== Rattus norvegicus Retinoblastoma-binding protein 5 (Rbbp5) ==

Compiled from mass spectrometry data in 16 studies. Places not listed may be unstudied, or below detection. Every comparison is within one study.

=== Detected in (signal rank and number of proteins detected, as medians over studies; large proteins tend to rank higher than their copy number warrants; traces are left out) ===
• R28 cells	#1500 of 4200 (1 study)
• heart primordium	#2300 of 7200 (1 study)
• INS-1E cells	#2700 of 10000 (1 study)
• primitive heart tube	#2500 of 7100 (1 study)
• thymus	#1900 of 3800 (1 study)
• lung	#3300 of 7600 (2 studies, 2900 to 3700)
• INS-1 cells	#2900 of 5000 (1 study)
• testis	#3100 of 5600 (1 study)
• Sertoli cells	#2800 of 4400 (1 study)
• cultured neuronal cells	#3500 of 6300 (1 study)
• neurointermediate lobe of pituitary	#4100 of 7400 (2 studies, 3100 to 5100)
• kidney	#3900 of 6500 (2 studies, 3600 to 4300)
• NR8383 cells	#3900 of 6000 (1 study)
• bone marrow mesenchymal stromal cells	#4700 of 7300 (1 study)
• heart	#4700 of 6700 (1 study)

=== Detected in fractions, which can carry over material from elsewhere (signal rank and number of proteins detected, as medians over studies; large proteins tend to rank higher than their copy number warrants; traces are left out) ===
• INS-1E cells, membranes	#1800 of 9300 (1 study)

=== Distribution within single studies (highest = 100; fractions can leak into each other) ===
• fractions of INS-1E cells: membranes 100, whole 62, nucleus 49, cytoplasm 25

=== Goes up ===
• membrane-enriched fraction of rat L6 myoblast cell line differentiated into myotubes; 3 days of differentiation vs undifferentiated myoblasts: 1.6x (n=3)
• membrane-enriched fraction of rat L6 myoblast cell line differentiated into myotubes; 7-day myotubes vs undifferentiated myoblasts: 1.6x (n=3)

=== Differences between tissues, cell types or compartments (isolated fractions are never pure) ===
• Rattus norvegicus INS-1E cells; cytoplasm vs total lysate: 3.3x lower (n=3)